Title: Tmem115 Transmembrane protein 115 in Mus musculus

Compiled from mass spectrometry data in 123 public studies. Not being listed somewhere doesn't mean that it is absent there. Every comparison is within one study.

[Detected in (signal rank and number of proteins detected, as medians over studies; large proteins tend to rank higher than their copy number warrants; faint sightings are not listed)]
• liver-recruited macrophages — no. 1400 of 4600 (1 study)
• gonadal white adipocytes — no. 1900 of 7600 (1 study)
• forebrain excitatory neurons — no. 1600 of 4700 (1 study)
• KP-1 cells — no. 1600 of 3600 (1 study)
• subcutaneous adipose tissue — no. 2500 of 8700 (1 study)
• cancer-associated fibroblasts — no. 2100 of 5500 (1 study)
• visceral adipose tissue — no. 2700 of 8700 (1 study)
• KPK cells — no. 1800 of 3700 (1 study)
• pancreas — no. 2700 of 7400 (2 studies, 2300 to 3100)
• embryonic fibroblasts — no. 2700 of 6400 (10 studies, middle half 2400 to 3100)
• tenocytes — no. 2700 of 6200 (1 study)
• pancreatic cancer cells — no. 3000 of 7100 (1 study)
• NIH-3T3 cells — no. 3000 of 6800 (1 study)
• calvarial osteoblasts — no. 2500 of 4800 (1 study)
• dorsal root ganglion — no. 3500 of 8800 (2 studies, 3400 to 3500)
• spinal cord macrophages — no. 3400 of 8400 (1 study)
• intestinal epithelial cells — no. 3200 of 7300 (1 study)
• hepatocytes — no. 3300 of 7100 (2 studies, 2500 to 4100)
• Hoxb8-derived macrophages — no. 2900 of 5100 (2 studies, 2100 to 3600)
• paw skin — no. 3300 of 6900 (2 studies, 3100 to 3600)
• submandibular gland — no. 2400 of 3600 (1 study)
• brain endothelial cells — no. 3000 of 5500 (3 studies, 2900 to 3400)
• bone marrow-derived macrophages — no. 3300 of 6300 (3 studies, 2700 to 3700)
• pancreatic islets — no. 3500 of 7200 (4 studies, 2700 to 4100)
• γδT17 cells — no. 3200 of 6100 (1 study)
• lung — no. 3900 of 8800 (4 studies, 1900 to 5000)
• ML-1 cells — no. 3500 of 7000 (1 study)
• IMG microglial cells — no. 3700 of 7700 (2 studies, 3300 to 4200)
• embryonic stem cells — no. 3600 of 6800 (3 studies, 2500 to 5500)
• kidney — no. 3600 of 6800 (3 studies, 2400 to 4100)
• blood progenitor cells — no. 4000 of 8300 (1 study)
• cerebellum — no. 3700 of 6900 (1 study)
• colon epithelium (Mus musculus with Citrobacter rodentium) — no. 3500 of 6300 (1 study)
• glomerulus — no. 3600 of 6300 (3 studies, 970 to 4600)
• microglia — no. 3900 of 7200 (4 studies, 3300 to 5800)
• epididymal white adipose tissue — no. 3200 of 4800 (1 study)
• liver — no. 3600 of 5700 (15 studies, middle half 2900 to 3900)
• cortical neurons — no. 3600 of 5800 (2 studies, 3600 to 3700)
• MutuDC cells — no. 3900 of 6400 (1 study)
• ovary — no. 4300 of 7900 (1 study)
• CD8+ T cells — no. 4000 of 6800 (5 studies, 2300 to 4700)
• J774A.1 cells — no. 3700 of 5900 (1 study)
• cultured microglia — no. 4100 of 7000 (1 study)
• round spermatids — no. 3800 of 6100 (2 studies, 3300 to 4300)
• activated splenocytes — no. 3500 of 5000 (1 study)
• thoracic aorta — no. 4400 of 7900 (1 study)
• pluripotent stem cells — no. 4100 of 7000 (1 study)
• fibroblasts — no. 4400 of 7900 (1 study)
• CD4+ T cells — no. 3800 of 5600 (1 study)
• liver sinusoidal endothelial cells — no. 4100 of 6500 (1 study)
• cytotoxic T cells — no. 4200 of 6700 (2 studies, 3700 to 4600)
• RAW264.7 cells — no. 4100 of 6200 (1 study)
• T cells — no. 4500 of 7400 (1 study)
• BV-2 cells — no. 4800 of 8100 (1 study)
• hematopoietic progenitor cells — no. 4300 of 6600 (1 study)
• immortalized bone marrow-derived macrophages — no. 4300 of 6300 (1 study)
• colon epithelial cells — no. 4800 of 7700 (1 study)
• forebrain — no. 4900 of 7600 (1 study)
• kidney glomerulus — no. 5400 of 8800 (1 study)
• intestine — no. 5300 of 7800 (2 studies, 5200 to 5400)
• testis — no. 5500 of 8600 (3 studies, 3600 to 7000)

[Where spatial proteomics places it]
• endoplasmic reticulum and golgi apparatus — E14TG2a cells

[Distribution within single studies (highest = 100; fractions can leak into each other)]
• paw skin 100, dorsal root ganglion 90, dorsal spinal cord 29

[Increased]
• membrane fraction of bone marrow cells from INR leukemic mice co-cultured with bone marrow endothelial cells | Compound 27 Elovl1 inhibitor (7 days) vs vehicle | 2.2× (n=3)
• EpCAM+ colonic epithelial cells sorted from distal colon of C57BL/6 mice | wild-type C. rodentium-attached cells (6 dpi) vs uninfected | 1.3× (n=3)
• mouse embryonic fibroblasts and early iPSC colonies during reprogramming with Yamanaka factors | CYLD-deficient vs wild-type, day 3 of reprogramming | 1.8× (n=3)
• mouse embryonic fibroblasts and early iPSC colonies during reprogramming with Yamanaka factors | CYLD-deficient vs wild-type, day 4 of reprogramming | 1.5× (n=3)
• immortalized mouse macrophages (wild type) | LPS (24 h) vs untreated | 4.7× (n=3)
• cultured mouse keratinocytes co-cultured with dermal fibroblasts | Foxn1 overexpression vs GFP control, both in normoxia | 2.9×
• kidney of mice with hepatocyte-specific Uox deletion and control mice | liver-specific Uox knockout vs control | 1.7× (n=6)
• livers of adult female mice after 24 h fasting | hepatocyte Tsc1 knockout with RagA GTP vs wild type | 1.3× (n=4)
• cytoplasmic fraction of livers from 3-month-old C57BL/6 mice | hepatocyte-specific Atg7 knockout vs control | 2.4×
• cytoplasmic fraction of livers from 3-month-old C57BL/6 mice | hepatocyte Atg7 knockout with p62 S351A vs control | 2.2×
• liver of adult male CD2F1 mice | C26 tumour-bearing cachexia vs PBS control, both vehicle-treated | 1.6× (n=4)
• macrophages differentiated in culture from mouse Hoxb8 progenitors with M-CSF | LPS (100 ng/ml, 24 h) vs untrained | 2.5× (n=4)
• sorted male germ cells from mouse testis | early pachytene vs zygotene spermatocytes | 2.2× (n=3)
• sorted male germ cells from mouse testis | early diplotene vs late pachytene spermatocytes | 3.7× (n=3)

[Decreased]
• primary B cells from mouse lymph nodes | MYCi361 vs untreated, both activated | 2.9× (n=3)
• CD8+ T cells from wild-type mice | CD3/CD28 stimulation for 48 h vs not stimulated, Foxk1 knockout | 2× (n=4)
• sciatic nerve of C57BL/6J mice | 14-week-old vs 4-week-old females | 2.1× (n=3)
• back skin of adult mice | anti-IL-17RA antibody vs vehicle gel, both with imiquimod | 2.2× (n=6)
• subcutaneous white adipose tissue of male C57BL/6J mice | cold (5 °C) vs thermoneutral (30 °C), 3 weeks | 1.7× (n=5)

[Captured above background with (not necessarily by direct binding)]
• acyl-biotin exchange pull-downs from immortalized mouse bone marrow-derived macrophages | hydroxylamine-treated vs no-hydroxylamine control, untreated cells | quantified only in untreated HA+ (n=3)
• acyl-biotin exchange pull-downs from immortalized mouse bone marrow-derived macrophages | hydroxylamine-treated vs no-hydroxylamine control, LPS-stimulated cells | quantified only in LPS HA+ (n=3)

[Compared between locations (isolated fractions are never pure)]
• Mus musculus | cTECs vs mTECs | 1.3× higher (n=3)
• Mus musculus | dorsal spinal cord vs dorsal root ganglia | 3× lower (n=6)

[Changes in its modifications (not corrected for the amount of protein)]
• S320 phosphorylation (Q9WUH1): mouse 3T3-L1 adipocytes differentiated in culture | chronic insulin vs untreated, both insulin-stimulated | 1.6× lower (n=4)
• S320 phosphorylation (Q9WUH1): mouse 3T3-L1 adipocytes differentiated in culture | dexamethasone vs untreated, both insulin-stimulated | 1.8× lower (n=4)
• S320 phosphorylation (Q9WUH1): mouse 3T3-L1 adipocytes differentiated in culture | dexamethasone vs untreated, both unstimulated | 2.2× lower (n=4)
• S320 phosphorylation (Q9WUH1): mouse Ba/F3 pro-B cells expressing JAK2 | JAK2 V617F vs wild-type JAK2, both untreated | 3× higher (n=4)
• S320 phosphorylation (Q9WUH1): mouse Ba/F3 pro-B cells expressing JAK2 | EPO vs untreated, wild-type JAK2 | 2.2× higher (n=4)
• S320 phosphorylation (Q9WUH1): liver of mice | long-acting glucagon analogue vs vehicle, chow diet | 2× lower (n=4)
• S328 phosphorylation (Q9WUH1): hippocampus of adult male C57BL/6N mice | pilocarpine-induced status epilepticus vs mock treatment, both 4 h after, diazepam given to both | 1.6× higher (n=4)
• T329 phosphorylation (Q9WUH1): mouse Ba/F3 pro-B cells expressing JAK2 | JAK2 V617F vs wild-type JAK2, both untreated | 2× higher (n=4)
• T329 phosphorylation (Q9WUH1): mouse Ba/F3 pro-B cells expressing JAK2 | EPO vs untreated, wild-type JAK2 | 2× higher (n=4)
• T329 phosphorylation (Q9WUH1): mouse Ba/F3 pro-B cells expressing JAK2 | ruxolitinib and EPO vs EPO alone, wild-type JAK2 | 1.7× lower (n=4)
• T329 phosphorylation (Q9WUH1): ULK1/ULK2 double knockout mouse embryonic fibroblasts | human ULK1 re-expression vs vector control, both starved in HBSS | 2× lower (n=5)